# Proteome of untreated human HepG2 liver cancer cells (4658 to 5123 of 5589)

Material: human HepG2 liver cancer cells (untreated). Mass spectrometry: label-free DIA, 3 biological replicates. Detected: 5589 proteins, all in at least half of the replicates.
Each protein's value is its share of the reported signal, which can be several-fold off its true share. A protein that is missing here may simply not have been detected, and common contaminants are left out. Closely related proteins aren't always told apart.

LHPP [Q9H008]: 14 ppm; METTL17 [Q9H7H0]: 14 ppm; PRIM2 [P49643]: 14 ppm; SELENOO [Q9BVL4]: 14 ppm; OARD1 [Q9Y530]: 14 ppm; MGAT4A [Q9UM21]: 14 ppm; MAGED1 [Q9Y5V3]: 14 ppm; ECT2 [Q9H8V3]: 14 ppm, seen in 2 of 3; KIF11 [P52732]: 14 ppm, seen in 2 of 3; ZMYM4 [Q5VZL5]: 14 ppm; GABARAP [O95166]: 14 ppm, seen in 2 of 3; FOXP1 [Q9H334]: 14 ppm, seen in 2 of 3; CUX1 [P39880]: 14 ppm; MXRA7 [P84157]: 14 ppm; LRRC57 [Q8N9N7]: 14 ppm; VPS33B [Q9H267]: 14 ppm; STRIP1 [Q5VSL9]: 14 ppm; SIRT2 [Q8IXJ6]: 14 ppm; AKAP9 [Q99996]: 14 ppm; HMMR [O75330]: 14 ppm; INTS5 [Q6P9B9]: 14 ppm; STK10 [O94804]: 14 ppm; STK38 [Q15208]: 14 ppm; WRAP53 [Q9BUR4]: 14 ppm; NCAPG2 [Q86XI2]: 14 ppm; LENG8 [Q96PV6]: 14 ppm.
S100P [P25815]: 14 ppm; SLC25A30 [Q5SVS4]: 14 ppm; OSTM1 [Q86WC4]: 14 ppm; ZFYVE16 [Q7Z3T8]: 14 ppm; PNPLA2 [Q96AD5]: 14 ppm; GLCE [O94923]: 14 ppm; CKS2 [P33552]: 14 ppm; FRMD8 [Q9BZ67]: 14 ppm; ERI3 [O43414]: 14 ppm; PREPL [Q4J6C6]: 14 ppm; TXNDC11 [Q6PKC3]: 14 ppm; PUDP [Q08623]: 14 ppm; ENTPD2 [Q9Y5L3]: 14 ppm; PPIC [P45877]: 14 ppm; MALT1 [Q9UDY8]: 14 ppm; CYP4F11 [Q9HBI6]: 14 ppm; POLD2 [P49005]: 14 ppm; BAIAP2L1 [Q9UHR4]: 14 ppm; C11orf54 [Q9H0W9]: 14 ppm; VPS53 [Q5VIR6]: 14 ppm; TADA3 [O75528]: 14 ppm; POP5 [Q969H6]: 14 ppm; PKN1 [Q16512]: 14 ppm; TGFBR1 [P36897]: 14 ppm; KBTBD6 [Q86V97]: 13 ppm; BAP1 [Q92560]: 13 ppm, seen in 2 of 3.
LIPC [P11150]: 13 ppm; ACTR6 [Q9GZN1]: 13 ppm; RICTOR [Q6R327]: 13 ppm; HELZ2 [Q9BYK8]: 13 ppm; CCNT1 [O60563]: 13 ppm; TYW1 [Q9NV66]: 13 ppm; CTDP1 [Q9Y5B0]: 13 ppm; CTDSPL2 [Q05D32]: 13 ppm; RIOK2 [Q9BVS4]: 13 ppm; RBP1 [P09455]: 13 ppm; IGSF8 [Q969P0]: 13 ppm; ARMC6 [Q6NXE6]: 13 ppm; GRPEL2 [Q8TAA5]: 13 ppm; EEPD1 [Q7L9B9]: 13 ppm, seen in 2 of 3; PIK3C2A [O00443]: 13 ppm; S100A14 [Q9HCY8]: 13 ppm, seen in 2 of 3; VANGL1 [Q8TAA9]: 13 ppm; UPF3B [Q9BZI7]: 13 ppm; FBXO3 [Q9UK99]: 13 ppm; DCAF11 [Q8TEB1]: 13 ppm; CKMT1A [P12532]: 13 ppm, seen in 2 of 3; CD81 [P60033]: 13 ppm, seen in 2 of 3; HINT3 [Q9NQE9]: 13 ppm; ZMYM2 [Q9UBW7]: 13 ppm; DMAC2L [Q99766]: 13 ppm; SP1 [P08047]: 13 ppm.
ZNF384 [Q8TF68]: 13 ppm; YEATS4 [O95619]: 13 ppm; RNF113A [O15541]: 13 ppm; ZBTB7B [O15156]: 13 ppm; PIH1D1 [Q9NWS0]: 13 ppm; APPL2 [Q8NEU8]: 13 ppm; NOL4L [Q96MY1]: 13 ppm; CC2D1A [Q6P1N0]: 13 ppm; MARVELD2 [Q8N4S9]: 13 ppm; PXN [P49023]: 13 ppm, seen in 2 of 3; FST [P19883]: 13 ppm, seen in 2 of 3; GTPBP8 [Q8N3Z3]: 13 ppm, seen in 2 of 3; RPL22L1 [Q6P5R6]: 13 ppm; FNTA [P49354]: 13 ppm; TWNK [Q96RR1]: 13 ppm, seen in 2 of 3; C2CD5 [Q86YS7]: 13 ppm; PGPEP1 [Q9NXJ5]: 13 ppm; TJAP1 [Q5JTD0]: 13 ppm; ABHD6 [Q9BV23]: 13 ppm; CMIP [Q8IY22]: 13 ppm; MRTFB [Q9ULH7]: 13 ppm; MED17 [Q9NVC6]: 13 ppm; NR2F2 [P24468]: 13 ppm; IRGQ [Q8WZA9]: 13 ppm; AP5M1 [Q9H0R1]: 13 ppm, seen in 2 of 3; SH3GLB1 [Q9Y371]: 13 ppm.
FYCO1 [Q9BQS8]: 13 ppm; ARHGAP32 [A7KAX9]: 13 ppm, seen in 2 of 3; RAPGEF2 [Q9Y4G8]: 13 ppm; MTFR1 [Q15390]: 13 ppm; ZNF106 [Q9H2Y7]: 13 ppm; AMFR [Q9UKV5]: 13 ppm; ORC1 [Q13415]: 13 ppm; SUMF1 [Q8NBK3]: 13 ppm; PARG [Q86W56]: 13 ppm; OSBPL2 [Q9H1P3]: 13 ppm, seen in 2 of 3; WBP2 [Q969T9]: 13 ppm; MPP7 [Q5T2T1]: 13 ppm; KIF16B [Q96L93]: 13 ppm, seen in 2 of 3; SAP30 [O75446]: 13 ppm, seen in 2 of 3; PITPNA [Q00169]: 13 ppm; JUND [P17535]: 13 ppm, seen in 2 of 3; CD74 [P04233]: 13 ppm; TOM1L1 [O75674]: 13 ppm, seen in 2 of 3; SH3KBP1 [Q96B97]: 13 ppm; TYSND1 [Q2T9J0]: 13 ppm, seen in 2 of 3; MRPS18C [Q9Y3D5]: 13 ppm, seen in 2 of 3; CHMP2A [O43633]: 13 ppm; MAPKAPK2 [P49137]: 13 ppm; CCDC167 [Q9P0B6]: 13 ppm, seen in 2 of 3; SSC4D [Q8WTU2]: 13 ppm; OSGEPL1 [Q9H4B0]: 13 ppm, seen in 2 of 3.
MMP15 [P51511]: 13 ppm; YAF2 [Q8IY57]: 13 ppm, seen in 2 of 3; IQGAP3 [Q86VI3]: 13 ppm; ARL13B [Q3SXY8]: 13 ppm, seen in 2 of 3; ANAPC10 [Q9UM13]: 13 ppm; ITPK1 [Q13572]: 13 ppm, seen in 2 of 3; ADARB1 [P78563]: 13 ppm; BET1 [O15155]: 12 ppm; SPIN1 [Q9Y657]: 12 ppm; ARHGAP26 [Q9UNA1]: 12 ppm; WWOX [Q9NZC7]: 12 ppm; TNRC6B [Q9UPQ9]: 12 ppm; GMNN [O75496]: 12 ppm, seen in 2 of 3; BRD2 [P25440]: 12 ppm; PAK1 [Q13153]: 12 ppm; CDK13 [Q14004]: 12 ppm; YY2/YY1 [O15391]: 12 ppm; MIEF1 [Q9NQG6]: 12 ppm; ARRDC1 [Q8N5I2]: 12 ppm; DMAC2 [Q9NW81]: 12 ppm; STXBP6 [Q8NFX7]: 12 ppm; ZMYND11 [Q15326]: 12 ppm, seen in 2 of 3; GPN3 [Q9UHW5]: 12 ppm, seen in 2 of 3; IMPDH1 [P20839]: 12 ppm; ACTR8 [Q9H981]: 12 ppm; PRKACA [P17612]: 12 ppm.
TBC1D15 [Q8TC07]: 12 ppm; TMEM177 [Q53S58]: 12 ppm; WDR83 [Q9BRX9]: 12 ppm; SGSH [P51688]: 12 ppm; RSRC1 [Q96IZ7]: 12 ppm; TMEM181 [Q9P2C4]: 12 ppm; FADS1 [O60427]: 12 ppm; UGT1A1 [P22309]: 12 ppm, seen in 2 of 3; KCMF1 [Q9P0J7]: 12 ppm; C18orf32 [Q8TCD1]: 12 ppm; AKAP12 [Q02952]: 12 ppm, seen in 2 of 3; GEMIN6 [Q8WXD5]: 12 ppm; DLGAP5 [Q15398]: 12 ppm; CDCA8 [Q53HL2]: 12 ppm; MOCS2 [O96007]: 12 ppm; SYAP1 [Q96A49]: 12 ppm; TMLHE [Q9NVH6]: 12 ppm; MICALL1 [Q8N3F8]: 12 ppm; TRMT61A [Q96FX7]: 12 ppm; GREB1 [Q4ZG55]: 12 ppm; FTH1 [P02794]: 12 ppm; NEDD4 [P46934]: 12 ppm; NMI [Q13287]: 12 ppm, seen in 2 of 3; PPM1A [P35813]: 12 ppm; TOMM5 [Q8N4H5]: 12 ppm; AJUBA [Q96IF1]: 12 ppm.
WDR59 [Q6PJI9]: 12 ppm; CFAP410 [O43822]: 12 ppm; DCP1B [Q8IZD4]: 12 ppm; BTBD2 [Q9BX70]: 12 ppm; PUM2 [Q8TB72]: 12 ppm; DLGAP4 [Q9Y2H0]: 12 ppm; TANGO6 [Q9C0B7]: 12 ppm, seen in 2 of 3; WIPF2 [Q8TF74]: 12 ppm, seen in 2 of 3; TSPYL1 [Q9H0U9]: 12 ppm; CHMP4C [Q96CF2]: 12 ppm; PPP1R2 [P41236]: 12 ppm, seen in 2 of 3; SIL1 [Q9H173]: 12 ppm; ACTR5 [Q9H9F9]: 12 ppm; MYO9B [Q13459]: 12 ppm; IL17RB [Q9NRM6]: 12 ppm; HIP1 [O00291]: 12 ppm; TFCP2 [Q12800]: 12 ppm; PHC3 [Q8NDX5]: 12 ppm; MEST [Q5EB52]: 12 ppm; PDPK1 [O15530]: 12 ppm; AMY1B/AMY1C/AMY1A [P0DTE7]: 12 ppm, seen in 2 of 3; DHRS11 [Q6UWP2]: 12 ppm; CGGBP1 [Q9UFW8]: 12 ppm; TBC1D22A [Q8WUA7]: 12 ppm; C5orf24 [Q7Z6I8]: 12 ppm; CCNL1 [Q9UK58]: 12 ppm.
OGDHL [Q9ULD0]: 12 ppm, seen in 2 of 3; TMEM222 [Q9H0R3]: 12 ppm; CLIP2 [Q9UDT6]: 12 ppm; RBMXL1 [Q96E39]: 12 ppm; BAK1 [Q16611]: 12 ppm; FLAD1 [Q8NFF5]: 12 ppm; ZNF330 [Q9Y3S2]: 12 ppm; ELF1 [P32519]: 12 ppm; EIF1 [P41567]: 12 ppm; TRAPPC2L [Q9UL33]: 12 ppm; NMNAT3 [Q96T66]: 12 ppm; SLC2A8 [Q9NY64]: 12 ppm; TMPPE [Q6ZT21]: 12 ppm; LZIC [Q8WZA0]: 12 ppm, seen in 2 of 3; NOL12 [Q9UGY1]: 12 ppm; RNF126 [Q9BV68]: 12 ppm; TYK2 [P29597]: 12 ppm; POLA2 [Q14181]: 12 ppm; UGT2B4 [P06133]: 12 ppm; CNNM4 [Q6P4Q7]: 12 ppm, seen in 2 of 3; TBPL1 [P62380]: 12 ppm; TAF12 [Q16514]: 12 ppm; USP25 [Q9UHP3]: 11 ppm; PPP3CB/PPP3CA [P16298]: 11 ppm; SLC7A11 [Q9UPY5]: 11 ppm; ROCK1 [Q13464]: 11 ppm.
NEK9 [Q8TD19]: 11 ppm; BCAR1 [P56945]: 11 ppm; IPO8 [O15397]: 11 ppm; IAH1 [Q2TAA2]: 11 ppm; GOLGA1 [Q92805]: 11 ppm; CEP170B [Q9Y4F5]: 11 ppm, seen in 2 of 3; KLHDC4 [Q8TBB5]: 11 ppm, seen in 2 of 3; NSL1 [Q96IY1]: 11 ppm; GPALPP1 [Q8IXQ4]: 11 ppm, seen in 2 of 3; SPG21 [Q9NZD8]: 11 ppm; NBR1 [Q14596]: 11 ppm, seen in 2 of 3; MNAT1 [P51948]: 11 ppm; DUS2 [Q9NX74]: 11 ppm; ZZEF1 [O43149]: 11 ppm, seen in 2 of 3; RBM45 [Q8IUH3]: 11 ppm; CERS6 [Q6ZMG9]: 11 ppm; Camk2g [P11730]: 11 ppm; TUBGCP6 [Q96RT7]: 11 ppm; ATP5MJ [P56378]: 11 ppm; ATG3 [Q9NT62]: 11 ppm; CCNA2 [P20248]: 11 ppm; TUBGCP4 [Q9UGJ1]: 11 ppm; C17orf75 [Q9HAS0]: 11 ppm; NSMCE2 [Q96MF7]: 11 ppm; ITSN1 [Q15811]: 11 ppm, seen in 2 of 3; FARP2 [O94887]: 11 ppm.
MAP7 [Q14244]: 11 ppm, seen in 2 of 3; ANAPC2 [Q9UJX6]: 11 ppm; BNIP1 [Q12981]: 11 ppm; PDSS1 [Q5T2R2]: 11 ppm, seen in 2 of 3; FMC1 [Q96HJ9]: 11 ppm; TSC2 [P49815]: 11 ppm; MRPL57 [Q9BQC6]: 11 ppm; CYSTM1 [Q9H1C7]: 11 ppm; DNAJC21 [Q5F1R6]: 11 ppm; ADAM17 [P78536]: 11 ppm; CXXC1 [Q9P0U4]: 11 ppm; VPS50 [Q96JG6]: 11 ppm; PRPF39 [Q86UA1]: 11 ppm; STAP2 [Q9UGK3]: 11 ppm; TTC5 [Q8N0Z6]: 11 ppm, seen in 2 of 3; WASHC3 [Q9Y3C0]: 11 ppm, seen in 2 of 3; ADCY9 [O60503]: 11 ppm; CCPG1 [Q9ULG6]: 11 ppm; EIF2D [P41214]: 11 ppm; MED27 [Q6P2C8]: 11 ppm; PFKFB2 [O60825]: 11 ppm, seen in 2 of 3; FAM118B [Q9BPY3]: 11 ppm; CTDNEP1 [O95476]: 11 ppm, seen in 2 of 3; IRF2 [P14316]: 11 ppm, seen in 2 of 3; RASA1 [P20936]: 11 ppm; PFDN5 [Q99471]: 11 ppm, seen in 2 of 3.
INTS4 [Q96HW7]: 11 ppm; TBC1D13 [Q9NVG8]: 11 ppm; PTCD2 [Q8WV60]: 11 ppm; FBXL12 [Q9NXK8]: 11 ppm, seen in 2 of 3; DHX40 [Q8IX18]: 11 ppm; SH3GLB2 [Q9NR46]: 11 ppm; TPD52 [P55327]: 11 ppm; NUFIP1 [Q9UHK0]: 11 ppm; KAT2A [Q92830]: 11 ppm; PFDN1 [O60925]: 11 ppm, seen in 2 of 3; TFPI [P10646]: 11 ppm; YPEL5 [P62699]: 11 ppm; DPH5 [Q9H2P9]: 11 ppm, seen in 2 of 3; SLAIN2 [Q9P270]: 11 ppm; SEC14L1 [Q92503]: 11 ppm; ATP9A [O75110]: 11 ppm; DAB2IP [Q5VWQ8]: 11 ppm; SESN2 [P58004]: 11 ppm; CMSS1 [Q9BQ75]: 11 ppm, seen in 2 of 3; ZNF428 [Q96B54]: 10 ppm, seen in 2 of 3; GPATCH1 [Q9BRR8]: 10 ppm; XXYLT1 [Q8NBI6]: 10 ppm; C1orf198 [Q9H425]: 10 ppm; EXOC6 [Q8TAG9]: 10 ppm; WDR4 [P57081]: 10 ppm; ALKBH1 [Q13686]: 10 ppm.
PEX6 [Q13608]: 10 ppm, seen in 2 of 3; PRMT3 [O60678]: 10 ppm, seen in 2 of 3; CDH23 [Q9H251]: 10 ppm; RMC1 [Q96DM3]: 10 ppm; STIM2 [Q9P246]: 10 ppm, seen in 2 of 3; TMEM68 [Q96MH6]: 10 ppm; REG4 [Q9BYZ8]: 10 ppm; ENSEMBL:ENSBTAP00000007350: 10 ppm; AFG2A [Q8NB90]: 10 ppm, seen in 2 of 3; SYNRG [Q9UMZ2]: 10 ppm, seen in 2 of 3; BAAT [Q14032]: 10 ppm, seen in 2 of 3; STRA6 [Q9BX79]: 10 ppm; ATF7 [P17544]: 10 ppm, seen in 2 of 3; DLG4 [P78352]: 10 ppm, seen in 2 of 3; ABCC10 [Q5T3U5]: 10 ppm; LRCH4 [O75427]: 10 ppm, seen in 2 of 3; GXYLT1 [Q4G148]: 10 ppm; CHD7 [Q9P2D1]: 10 ppm; EYA3 [Q99504]: 10 ppm; SEMA7A [O75326]: 10 ppm, seen in 2 of 3; PAXX [Q9BUH6]: 10 ppm, seen in 2 of 3; MTRF1L [Q9UGC7]: 10 ppm; CTU1 [Q7Z7A3]: 10 ppm; ARIH2 [O95376]: 10 ppm; MED19 [A0JLT2]: 10 ppm; SLC25A17 [O43808]: 10 ppm.
PAN2 [Q504Q3]: 10 ppm, seen in 2 of 3; MED4 [Q9NPJ6]: 10 ppm, seen in 2 of 3; HOOK3 [Q86VS8]: 10 ppm; GALT [P07902]: 10 ppm; RNF10 [Q8N5U6]: 10 ppm, seen in 2 of 3; FCHO2 [Q0JRZ9]: 10 ppm; FOXRED2 [Q8IWF2]: 10 ppm, seen in 2 of 3; COQ9 [O75208]: 10 ppm, seen in 2 of 3; ZBTB21 [Q9ULJ3]: 10 ppm; CCND1 [P24385]: 10 ppm, seen in 2 of 3; CPTP [Q5TA50]: 10 ppm; MERTK [Q12866]: 10 ppm; THEM4 [Q5T1C6]: 10 ppm; NSUN6 [Q8TEA1]: 10 ppm; IFIT5 [Q13325]: 10 ppm; ARFGEF3 [Q5TH69]: 10 ppm, seen in 2 of 3; KIF1B [O60333]: 10 ppm; ECD [O95905]: 9.9 ppm; PDCD6 [O75340]: 9.9 ppm; CGNL1 [Q0VF96]: 9.9 ppm; HYCC1 [Q9BYI3]: 9.9 ppm; PSMB10 [P40306]: 9.9 ppm; MFSD5 [Q6N075]: 9.8 ppm, seen in 2 of 3; MAZ [P56270]: 9.8 ppm, seen in 2 of 3; DHX32 [Q7L7V1]: 9.8 ppm, seen in 2 of 3; COL14A1 [Q05707]: 9.8 ppm.
MPP1 [Q00013]: 9.8 ppm; EIF2AK3 [Q9NZJ5]: 9.8 ppm; UBL4A [P11441]: 9.8 ppm; MTX3 [Q5HYI7]: 9.8 ppm; APOL1 [O14791]: 9.8 ppm; SLCO4C1 [Q6ZQN7]: 9.7 ppm, seen in 2 of 3; USP47 [Q96K76]: 9.7 ppm; WDR81 [Q562E7]: 9.7 ppm; MANEA [Q5SRI9]: 9.7 ppm, seen in 2 of 3; FOCAD [Q5VW36]: 9.7 ppm; CNNM2 [Q9H8M5]: 9.7 ppm; HIKESHI [Q53FT3]: 9.6 ppm; SLC5A3 [P53794]: 9.6 ppm, seen in 2 of 3; CNOT9 [Q92600]: 9.6 ppm, seen in 2 of 3; KDM5C [P41229]: 9.6 ppm; BCAS3 [Q9H6U6]: 9.6 ppm; USP33 [Q8TEY7]: 9.6 ppm; CIT [O14578]: 9.5 ppm; CIAO2B [Q9Y3D0]: 9.5 ppm, seen in 2 of 3; ZNF592 [Q92610]: 9.5 ppm; CHD1 [O14646]: 9.5 ppm; PHF2 [O75151]: 9.5 ppm; SENP2 [Q9HC62]: 9.5 ppm; ABI2 [Q9NYB9]: 9.5 ppm; KHK [P50053]: 9.5 ppm; TERF1 [P54274]: 9.5 ppm, seen in 2 of 3.
PAFAH2 [Q99487]: 9.5 ppm; UBIAD1 [Q9Y5Z9]: 9.5 ppm; NAB1 [Q13506]: 9.5 ppm; DTNB/DTNA [O60941]: 9.5 ppm; ZC3H7B [Q9UGR2]: 9.4 ppm; CETN2 [P41208]: 9.4 ppm, seen in 2 of 3; MET [P08581]: 9.4 ppm, seen in 2 of 3; TMA16 [Q96EY4]: 9.4 ppm; SLC35A1 [P78382]: 9.4 ppm; SULT1C2 [O00338]: 9.4 ppm, seen in 2 of 3; ABITRAM [Q9NX38]: 9.3 ppm; MFSD1 [Q9H3U5]: 9.3 ppm, seen in 2 of 3; PCLAF [Q15004]: 9.3 ppm; CHST13 [Q8NET6]: 9.3 ppm, seen in 2 of 3; RAB27A [P51159]: 9.3 ppm; VWA1 [Q6PCB0]: 9.3 ppm; TRAPPC5 [Q8IUR0]: 9.3 ppm, seen in 2 of 3; USP13 [Q92995]: 9.3 ppm; SMPDL3A [Q92484]: 9.3 ppm; FCSK [Q8N0W3]: 9.3 ppm; C1orf174 [Q8IYL3]: 9.3 ppm; NHLRC3 [Q5JS37]: 9.3 ppm, seen in 2 of 3; FAM234A [Q9H0X4]: 9.2 ppm; CC2D1B [Q5T0F9]: 9.2 ppm; LRRFIP2 [Q9Y608]: 9.2 ppm, seen in 2 of 3; NUB1 [Q9Y5A7]: 9.2 ppm.
IL1RAP [Q9NPH3]: 9.2 ppm, seen in 2 of 3; TMEM9 [Q9P0T7]: 9.2 ppm; GINS1 [Q14691]: 9.2 ppm; JAG1 [P78504]: 9.2 ppm; NGLY1 [Q96IV0]: 9.1 ppm; RAB11FIP5 [Q9BXF6]: 9.1 ppm; BCL2L13 [Q9BXK5]: 9 ppm; SLC25A29 [Q8N8R3]: 9 ppm, seen in 2 of 3; TRIP4 [Q15650]: 9 ppm; MAN2A2 [P49641]: 9 ppm, seen in 2 of 3; SLCO4A1 [Q96BD0]: 9 ppm; HAAO [P46952]: 9 ppm; ARL5A [Q9Y689]: 9 ppm; RAD1 [O60671]: 9 ppm; POLE [Q07864]: 9 ppm; ASF1B [Q9NVP2]: 9 ppm, seen in 2 of 3; TAOK1 [Q7L7X3]: 9 ppm; HNF1A [P20823]: 9 ppm; AFG2B [Q9BVQ7]: 9 ppm; RREB1 [Q92766]: 9 ppm, seen in 2 of 3; IQSEC1 [Q6DN90]: 9 ppm; EFL1 [Q7Z2Z2]: 9 ppm; MIER1 [Q8N108]: 8.9 ppm, seen in 2 of 3; RXRB [P28702]: 8.9 ppm, seen in 2 of 3; CDC123 [O75794]: 8.9 ppm, seen in 2 of 3; ATG2A [Q2TAZ0]: 8.9 ppm, seen in 2 of 3.
LRCH3 [Q96II8]: 8.9 ppm; RBPJ [Q06330]: 8.9 ppm, seen in 2 of 3; HOMER3 [Q9NSC5]: 8.9 ppm, seen in 2 of 3; COPS7A [Q9UBW8]: 8.9 ppm, seen in 2 of 3; SOX9 [P48436]: 8.9 ppm, seen in 2 of 3; MGAT4B [Q9UQ53]: 8.9 ppm; GGA3 [Q9NZ52]: 8.9 ppm, seen in 2 of 3; TMEM237 [Q96Q45]: 8.9 ppm; COTL1 [Q14019]: 8.9 ppm; RBKS [Q9H477]: 8.9 ppm; KIF20B [Q96Q89]: 8.9 ppm; CCNB2 [O95067]: 8.8 ppm; ZFP91 [Q96JP5]: 8.8 ppm, seen in 2 of 3; PARL [Q9H300]: 8.8 ppm, seen in 2 of 3; SMAD2 [Q15796]: 8.8 ppm; FLCN [Q8NFG4]: 8.8 ppm; CCNB1 [P14635]: 8.8 ppm, seen in 2 of 3; ZNG1A [Q9BRT8]: 8.8 ppm, seen in 2 of 3; ARHGAP27 [Q6ZUM4]: 8.8 ppm; KIAA0319L [Q8IZA0]: 8.8 ppm, seen in 2 of 3; DCUN1D3 [Q8IWE4]: 8.8 ppm; TTC13 [Q8NBP0]: 8.8 ppm; QRICH1 [Q2TAL8]: 8.7 ppm; LAMTOR5 [O43504]: 8.7 ppm.